**Fructose**

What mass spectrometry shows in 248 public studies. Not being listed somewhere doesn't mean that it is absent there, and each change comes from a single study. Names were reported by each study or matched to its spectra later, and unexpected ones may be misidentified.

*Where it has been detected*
blood plasma (Homo sapiens): 30 studies
blood serum (Homo sapiens): 19 studies
blood serum (Mus musculus): 15 studies
liver (Mus musculus): 13 studies
feces (Homo sapiens): 9 studies
blood plasma (Mus musculus): 8 studies
heart (Mus musculus): 7 studies
urine (Homo sapiens): 6 studies
skeletal muscle (Bos taurus): 3 studies
cultured cells (Escherichia coli): 3 studies
K562 cells (Homo sapiens): 3 studies
liver (Homo sapiens): 3 studies
leaf (Lactuca sativa): 3 studies
brain (Mus musculus): 3 studies
kidney (Mus musculus): 3 studies
lung (Mus musculus): 3 studies
cultured cells (Saccharomyces cerevisiae): 3 studies
shoot (Arabidopsis thaliana): 2 studies
leaf (Arabidopsis thaliana): 2 studies
root (Arabidopsis thaliana): 2 studies
liver (Danio rerio): 2 studies
saliva (Homo sapiens): 2 studies
PC-3 cells (Homo sapiens): 2 studies
red blood cells (Homo sapiens): 2 studies
HEK293 cells (Homo sapiens): 2 studies
embryo (Hordeum vulgare): 2 studies
cecal contents (Mus musculus): 2 studies
feces (Mus musculus): 2 studies
frontal cortex (Mus musculus): 2 studies
right ventricle (Rattus norvegicus): 2 studies
feces (microbial community with Homo sapiens): 2 studies
cultured cells (Acinetobacter johnsonii): 1 study
cultured cells (Acinetobacter radioresistens): 1 study
edible part (Allium cepa): 1 study
bulb (Allium sativum): 1 study
seedling (Arabidopsis thaliana): 1 study
seedling shoots (Arabidopsis thaliana): 1 study
inflorescence (Arabidopsis thaliana): 1 study
cultured cells (Auxenochlorella protothecoides): 1 study
cultured cells (Beauveria bassiana): 1 study
blood serum (Bos indicus): 1 study
blood plasma (Bos taurus): 1 study
uterine fluid (Bos taurus): 1 study
hypocotyl explant (Brassica napus): 1 study
root (Brassica napus with Plasmodiophora brassicae): 1 study
leaf (Brassica nigra): 1 study
duodenum (Canis lupus familiaris): 1 study
ileum (Canis lupus familiaris): 1 study
colon (Canis lupus familiaris): 1 study
rectum (Canis lupus familiaris): 1 study
biceps femoris muscle (Canis lupus familiaris): 1 study
long digital extensor muscle (Canis lupus familiaris): 1 study
MDCK cells (Canis lupus familiaris): 1 study
edible part (Capsicum annuum): 1 study
cultured cells (Chlamydomonas reinhardtii): 1 study
cultured cells (Cryptococcus neoformans): 1 study
larva (Danio rerio): 1 study
brain (Danio rerio): 1 study
eye (Danio rerio): 1 study
fin (Danio rerio): 1 study
heart (Danio rerio): 1 study
intestine (Danio rerio): 1 study
muscle (Danio rerio): 1 study
blood serum (Danio rerio): 1 study
edible part (Daucus carota): 1 study
whole body (Drosophila melanogaster): 1 study
head (Drosophila melanogaster): 1 study
larva (Drosophila melanogaster): 1 study
feces (Felis catus): 1 study
edible part (Fragaria x ananassa): 1 study
fruit (Fragaria x ananassa): 1 study
cultured cells (Haemophilus influenzae): 1 study
MDA-MB-468 cells (Homo sapiens): 1 study
scalp (Homo sapiens): 1 study
armpit skin surface (Homo sapiens): 1 study
keratinocytes (Homo sapiens): 1 study
melanoma cells (Homo sapiens): 1 study
fibroblasts (Homo sapiens): 1 study
breast milk (Homo sapiens): 1 study
blood serum (Homo sapiens with Plasmodium falciparum): 1 study
feces (Homo sapiens with microbial community): 1 study
xenograft tumor (Homo sapiens with Mus musculus): 1 study
hPSC-derived Schwann cells (Homo sapiens): 1 study
fallopian tube epithelial cells (Homo sapiens): 1 study
ovarian cancer cells (Homo sapiens): 1 study
UOK262 cells (Homo sapiens): 1 study
A549 cells (Homo sapiens): 1 study
A549 cells (Homo sapiens with Rickettsia parkeri): 1 study
amniotic fluid (Homo sapiens): 1 study
cerebellum (Homo sapiens): 1 study
inferior temporal gyrus (Homo sapiens): 1 study
prostate tumor xenograft (Homo sapiens with Mus musculus): 1 study
colorectal cancer cells (Homo sapiens): 1 study
rectal tumor (Homo sapiens): 1 study
cerebrospinal fluid (Homo sapiens): 1 study
primary tumor (Homo sapiens): 1 study
metastatic tumor (Homo sapiens): 1 study
pulmonary artery smooth muscle cells (Homo sapiens): 1 study
SEM cells (Homo sapiens): 1 study
HEK293T cells (Homo sapiens): 1 study
red blood cells (Homo sapiens with Babesia divergens): 1 study
natural killer cells (Homo sapiens): 1 study
left ventricle (Homo sapiens): 1 study
right atrium (Homo sapiens): 1 study
right ventricle (Homo sapiens): 1 study
MDA-MB-231 cells (Homo sapiens): 1 study
shoot (Hordeum vulgare): 1 study
edible part (Lactuca sativa): 1 study
seed (Lens culinaris): 1 study
edible part (Malus domestica): 1 study
fruit (Malus domestica): 1 study
pupa (Megachile rotundata): 1 study
brain (Mesocricetus auratus): 1 study
juvenile (Metacarcinus magister): 1 study
blood plasma (Mirounga angustirostris): 1 study
hindbrain (Mus musculus): 1 study
cecal contents (Mus musculus with Clostridioides difficile): 1 study
blood serum (Mus musculus with Pseudomonas aeruginosa): 1 study
blood (Mus musculus): 1 study
bone marrow-derived macrophages (Mus musculus): 1 study
cecal contents (Mus musculus with Bacteroides thetaiotaomicron with Clostridium sporogenes with Escherichia coli): 1 study
cecal contents (Mus musculus with Bacteroides thetaiotaomicron with Clostridium sporogenes with Escherichia coli with Clostridioides difficile): 1 study
skeletal muscle (Mus musculus): 1 study
blood plasma (Mus musculus with Plasmodium chabaudi): 1 study
cecum (Mus musculus): 1 study
tumor-infiltrating neutrophils (Mus musculus): 1 study
microglia (Mus musculus): 1 study
hippocampus (Mus musculus): 1 study
cortex (Mus musculus): 1 study
dorsal vagal complex (Mus musculus): 1 study
cultured kidney cells (Mus musculus): 1 study
fetal brain (Mus musculus): 1 study
fetal heart (Mus musculus): 1 study
placenta (Mus musculus): 1 study
colon contents (Mus musculus): 1 study
colon mucosa (Mus musculus): 1 study
feces (Mus musculus with Limosilactobacillus reuteri): 1 study
bronchoalveolar lavage fluid (Mus musculus): 1 study
MPNST cell lines (Mus musculus): 1 study
gastrocnemius muscle (Mus musculus): 1 study
natural killer cells (Mus musculus): 1 study
astrocytes (Mus musculus): 1 study
small intestine (Mus musculus): 1 study
CD8+ T cells (Mus musculus): 1 study
colon (Mus musculus): 1 study
edible part (Musa acuminata): 1 study
leaf (Nicotiana tabacum): 1 study
leaf (Nicotiana tabacum with Cucumber mosaic virus): 1 study
leaf (Ocimum basilicum): 1 study
leaf (Oryza sativa): 1 study
caryopsis (Oryza sativa): 1 study
grain (Oryza sativa): 1 study
whole plant (Oryza sativa): 1 study
leaf (Panicum maximum): 1 study
fruit (Phoenix dactylifera): 1 study
infected red blood cells (Plasmodium falciparum with Homo sapiens): 1 study
leaf (Populus tremula x Populus tremuloides): 1 study
edible part (Prunus persica): 1 study
edible part (Pyrus communis): 1 study
acorn (Quercus ilex): 1 study
root (Quercus ilex): 1 study
duodenum (Rattus norvegicus): 1 study
ileum (Rattus norvegicus): 1 study
placenta (Rattus norvegicus): 1 study
heart (Rattus norvegicus): 1 study
liver (Rattus norvegicus): 1 study
blood serum (Rattus norvegicus): 1 study
hippocampus (Rattus norvegicus): 1 study
esophageal epithelium (Rattus norvegicus): 1 study
blood plasma (Rattus norvegicus): 1 study
bone mesenchymal stem cells (Rattus norvegicus): 1 study
cultured cells (Salmonella enterica): 1 study
cultured cells (Salmonella enterica subsp. enterica serovar Typhimurium): 1 study
leaf (Sisymbrium officinale): 1 study
ovary (Solanum lycopersicum): 1 study
seed (Solanum lycopersicum with Solanum pimpinellifolium): 1 study
edible part (Solanum lycopersicum): 1 study
fruit (Solanum lycopersicum): 1 study
liver (Sus scrofa): 1 study
root (Thesium chinense): 1 study
haustorium (Thesium chinense): 1 study
cultured cells (Trypanosoma brucei brucei): 1 study
seed (Vigna unguiculata): 1 study
wine (Vitis vinifera): 1 study
shoot (Zea mays): 1 study
leaf (Zea mays): 1 study
kernel (Zea mays): 1 study
feces (microbial community with Canis lupus familiaris): 1 study
cultured cells (microbial community): 1 study

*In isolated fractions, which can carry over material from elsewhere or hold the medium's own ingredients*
skeletal muscle, mitochondrial matrix (Mus musculus): 2 studies
skeletal muscle, extramitochondrial buffer (Mus musculus): 2 studies
cultured cells, culture medium (Acinetobacter johnsonii): 1 study
cultured cells, culture medium (Acinetobacter radioresistens): 1 study
leaf, apoplastic fluid (Arabidopsis thaliana): 1 study
cultured cells, culture medium (Escherichia coli): 1 study
erythrocyte culture medium, culture medium (Homo sapiens): 1 study
erythrocyte culture medium, culture medium (Homo sapiens with Babesia divergens): 1 study
skeletal muscle, mitochondria (Mus musculus): 1 study
HL-1 cells, culture medium (Mus musculus): 1 study
culture medium (Mus musculus): 1 study

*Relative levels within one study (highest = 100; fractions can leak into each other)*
Canis lupus familiaris: duodenum 100, rectum 59, colon 46, ileum 23

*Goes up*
fasting blood plasma of obese women | type 2 diabetes vs non-diabetic, both obese | 2-fold (n=12)
blood plasma of healthy adults with overweight or obesity | high-dose glucagon infusion 71 h vs before infusion | 1.7-fold (n=10)
blood plasma of adult humans | nonalcoholic fatty liver disease vs healthy control | 1.6-fold (n=18)
blood plasma of AOM/DSS colorectal cancer model mice with a humanized gut microbiome | ketogenic diet vs standard diet | 1.8-fold (n=7)
serum of adult mice | chronic 1% CCl4 vs olive oil control | 1.8-fold (n=6)
serum of adult mice | chronic 5% CCl4 vs olive oil control | 1.5-fold (n=6)
serum of adult mice | chronic 10% CCl4 vs olive oil control | 2-fold (n=6)
serum of adult mice | acute 5% CCl4 (single dose) vs olive oil control | 1.8-fold (n=6)
serum of C57BL/6J mice bearing orthotopic PDAC tumors | metronidazole vs untreated | 1.6-fold (n=5)
serum of male C57BL/6 STAM-model mice at 4 weeks of age | STZ plus high-fat diet (STAM) vs control at 4 weeks of age | 2-fold (n=5)
mouse bone marrow-derived macrophages | LPS (24 h) vs untreated, in wild type | 2.3-fold (n=5)
mouse bone marrow-derived macrophages | LPS (24 h) vs untreated, in Nos2 knockout | 1.8-fold (n=5)
bronchoalveolar lavage fluid of adult male C57BL/6 mice | bleomycin (1 week) vs saline | 1.5-fold (n=6)
bronchoalveolar lavage fluid of adult male C57BL/6 mice | bleomycin (2 weeks) vs saline | 1.7-fold (n=6)
cecal contents of gnotobiotic Swiss Webster mice colonized with B. thetaiotaomicron, C. sporogenes and E. coli | wild-type C. difficile R20291 infection vs uninfected | 3.4-fold (n=4)
cecal contents of gnotobiotic Swiss Webster mice colonized with B. thetaiotaomicron, C. sporogenes and E. coli | wild-type vs toxin-deficient C. difficile R20291 infection | 3.8-fold (n=5)
colon tissue of TIGAR-floxed mice | intestinal epithelium-specific TIGAR knockout vs wild type, both with DSS | 1.6-fold (n=3)
luminal contents of the colon of C57BL/6 mice | amoxicillin vs vehicle | 10-fold (n=5)
cortex of microwave-fixed adult mice | streptozotocin-induced type 1 diabetes vs vehicle | 5-fold (n=7)
Salmonella enterica cells grown in M9 minimal medium | ridA Rid2 Rid7 triple knockout vs wild type | 2.3-fold (n=6)
cell-free culture broth of Acinetobacter johnsonii 2P08AA grown in 0.2x M9 medium with 25 µM Fe and ethanol | 0.1% Kleenol 30 vs untreated | 5.5-fold (n=3)
co-culture of Lentilactobacillus kefiri and Lactobacillus kefiranofaciens cells grown in MRS medium | 37 °C vs 30 °C growth temperature | 5.3-fold (n=10)
dorsal vagal complex of microwave-fixed adult mice | streptozotocin-induced type 1 diabetes vs vehicle | 3.1-fold (n=8)
esophageal epithelium of ESCC-bearing zinc-deficient male rats | zinc gluconate treatment vs untreated | 1.9-fold (n=7)
heart tissue of mice | SLU-PP-915 vs vehicle, both after sham surgery | 7.6-fold (n=4)
culture medium of HL-1 atrial cardiomyocyte cells transduced with MuRF1 shRNA adenovirus vs culture medium of HL-1 atrial cardiomyocyte cells transduced with scrambled shRNA adenovirus | MuRF1 shRNA vs scrambled shRNA, no stretch | 1.8-fold (n=6)
kidney cortex of male Sprague Dawley rats | severe hyperglycemia (streptozotocin diabetes, standard insulin) vs non-diabetic control | 4.8-fold (n=12)
kidney cortex of male Sprague Dawley rats | moderate hyperglycemia (streptozotocin diabetes, intensive insulin) vs non-diabetic control | 2.1-fold (n=12)
whole third instar Duponchelia fovealis caterpillars | surviving consortium-inoculated vs control caterpillars | quantified only in Consortium survivors (n=3)
third leaf of red leaf lettuce (cv. Banchu Red Fire) seedlings grown hydroponically | green LED (510 nm) vs white fluorescent light, 1 day at 300 µmol/(m2 s) | 1.6-fold (n=5)
third leaf of red leaf lettuce (cv. Banchu Red Fire) seedlings grown hydroponically | green LED (524 nm) vs white fluorescent light, 1 day at 300 µmol/(m2 s) | 1.9-fold (n=5)
third leaf of red leaf lettuce (cv. Banchu Red Fire) seedlings grown hydroponically | red LED (680 nm) vs white fluorescent light, 1 day at 300 µmol/(m2 s) | 2.2-fold (n=5)
rosette leaves of 3-week-old Arabidopsis thaliana Col-0 (DR5 line) plants | drought for 12 days vs well-watered, wild type | 5-fold (n=5)
rosette leaves of 3-week-old Arabidopsis thaliana Col-0 (DR5 line) plants | drought for 12 days vs well-watered, hda6 mutant | 4-fold (n=5)
rosette leaves of 3-week-old Arabidopsis thaliana Col-0 (DR5 line) plants | drought for 14 days vs well-watered, hda6 mutant | 6.1-fold (n=4)
leaves of in vitro cultured hybrid aspen T89 shoots | 2.0% PEG6000 vs no PEG6000 in wild type | 2.3-fold (n=5)
liver of adult male C57BL/6J mice | CDAHFD for 12 weeks vs standard chow diet | 3.7-fold (n=6)
lungs of 10-week-old female db/db mice vs lungs of 10-week-old female WT C57BL/6J mice | db/db vs WT, both exposed to room air | 2-fold (n=8)
seeds of cowpea (Vigna unguiculata) | soaked 5 h vs control (unsoaked) seeds | 2.2-fold (n=3)
seeds of cowpea (Vigna unguiculata) | germinated 24 h (30 °C, 6 h light, 110% water) vs soaked 5 h | 6-fold (n=3)
seeds of cowpea (Vigna unguiculata) | 35 °C vs 25 °C germination, both dark and 80% water | 20-fold (n=3)
seeds of cowpea (Vigna unguiculata) | 35 °C vs 25 °C germination, both 12 h light and 140% water | 2.3-fold (n=3)
seeds of Lens culinaris cv. Anicia | late (24 h) vs early (12 h) imbibition at 25°C | 25-fold (n=3)
seeds of Lens culinaris cv. Anicia | late (24 h) vs early (8 h) imbibition at 30°C | 16-fold (n=3)
shoots of Arabidopsis thaliana accession Col-0 | nitrogen deficiency vs nitrogen sufficient, both well watered | 3.2-fold (n=6)
shoots of Arabidopsis thaliana accession Col-0 | combined drought and nitrogen deficiency vs well watered nitrogen sufficient | 2.6-fold (n=8)
shoots of Arabidopsis thaliana accession Bur-0 | nitrogen deficiency vs nitrogen sufficient, both well watered | 2.6-fold (n=7)
shoots of Arabidopsis thaliana accession Bur-0 | combined drought and nitrogen deficiency vs well watered nitrogen sufficient | 1.9-fold (n=7); this study has 2 more such comparisons
small intestine of adult mice | cysteine-rich diet vs purified control diet | 4.4-fold (n=7)
conditioned medium (exudate) of Arabidopsis thaliana T87 suspension cells | elf26 vs DMSO mock (6 h) | 2.6-fold (n=7)
cultured human tumor cells | ginsenosides (0.25 mg/mL, 12 h) vs untreated | 1.9-fold (n=6)
bodies of adult Drosophila melanogaster flies | high-fat diet (cornmeal + 15% coconut oil) vs non-fat cornmeal diet | 2.8-fold (n=24)

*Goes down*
human EDTA blood plasma | necrotizing soft-tissue infection vs non-infected controls | 1.5-fold (n=24)
serum of mice | 8% hypoxia for 2 days vs normoxia | 2.3-fold (n=8)
serum of adult male mice | 24 h fasted vs fed, both saline-treated | 2.4-fold (n=4)
serum of male student race-walking athletes | immediately after race walk vs before race walk | 2-fold (n=19)
primary bone mesenchymal stem cells of young male rats cultured on titanium substrates | BPTES@MNT-coated titanium vs plain titanium | 1.7-fold (n=3)
mature seeds (caryopses) of rice | cultivar Kasalath (indica) vs cultivar Nipponbare (japonica) | 2.2-fold (n=4)
cecal content of cefoperazone-treated adult C57BL/6 mice | 30 h after C. difficile challenge vs before challenge | 9.3-fold (n=7)
cortex of mice | decapitation and cryopreservation vs focused microwave fixation | 3.2-fold (n=3)
Salmonella Typhimurium ATCC 14028 cells grown in Luria-Bertani medium | LPM virulence-inducing medium (4 h) vs LB rich medium | 3.9-fold (n=3)
Salmonella Typhimurium ATCC 14028 cells grown in Luria-Bertani medium | LPM virulence-inducing medium (20 h) vs LB rich medium | 7.8-fold (n=3)
cultured bloodstream-form Trypanosoma brucei brucei strain 427 cells | MIPS15 (1 µM, 5 h) vs DMSO | 1.6-fold (n=4)
mouse Ift88-null kidney cells | Ift88 knockout vs Ift88 rescue | 1.9-fold (n=6)
luminal contents of the distal small intestine of C57BL/6 mice | amoxicillin vs vehicle | 1.9-fold (n=6)
feces of healthy adult domestic shorthair research cats | clindamycin with placebo (end of 21-day treatment) vs baseline | 4.9-fold (n=4)
feces of healthy adult domestic shorthair research cats | clindamycin with synbiotic (end of 21-day treatment) vs baseline | 3.8-fold (n=7)
feces of healthy adult men | metformin vs control | 1.8-fold (n=20)
hippocampus of mice | decapitation and cryopreservation vs focused microwave fixation | 3.2-fold (n=3)
kidney of adult male C57BL/6 mice 21 days after unilateral renal surgery | ischemia-reperfusion injury vs sham | 6.4-fold (n=4)
kidney cortex of male Sprague Dawley rats | moderate hyperglycemia (intensive insulin) vs severe hyperglycemia (standard insulin) in streptozotocin diabetes | 2-fold (n=12)
third leaf of red leaf lettuce (cv. Banchu Red Fire) seedlings grown hydroponically | blue LED (470 nm) vs white fluorescent light, 1 day at 300 µmol/(m2 s) | 2.1-fold (n=4)
leaves of 4-week-old Brassica nigra plants | methyl jasmonate vs mock-sprayed control | 2.9-fold (n=10)
leaves of 4-week-old Brassica nigra plants | Pieris brassicae caterpillar herbivory vs no herbivory | 2.2-fold (n=10)
whole seedlings of Arabidopsis thaliana Col-0 grown in liquid culture | Ky-2 vs untreated, no NaCl | 1.6-fold (n=3)
uterine fluid of Holstein dairy cows | cows with metritis vs matched cows without metritis, on the day of metritis diagnosis | 3.5-fold (n=52)

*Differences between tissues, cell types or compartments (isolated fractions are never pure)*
Mus musculus | cerebellum vs cerebral cortex, both 16 weeks old | 1.9-fold higher (n=16)
intestinal contents of healthy adult dogs | colon vs ileum | 4.3-fold higher (n=6)
intestinal contents of healthy adult dogs | ileum vs duodenum | 5.7-fold lower (n=6)
Quercus ilex | leaf vs acorn | quantified only in Acorn (n=3)
Quercus ilex | root vs leaf | quantified only in Root (n=3)